OJ1351_C05.112 (23 kDa subunit of oxygen evolving system of photosystem II) in Oryza sativa

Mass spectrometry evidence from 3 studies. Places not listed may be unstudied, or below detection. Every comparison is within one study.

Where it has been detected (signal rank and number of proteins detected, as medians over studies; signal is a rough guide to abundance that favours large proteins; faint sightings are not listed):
- seedling — #23 of 4200 (1 study)
- seed — #4000 of 6000 (1 study)

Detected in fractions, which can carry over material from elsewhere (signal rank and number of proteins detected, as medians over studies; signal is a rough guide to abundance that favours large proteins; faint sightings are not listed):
- chloroplasts, membranes — #26 of 440 (1 study)

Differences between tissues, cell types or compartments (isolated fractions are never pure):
- Oryza sativa; seed vs leaf: 56-fold lower (n=3)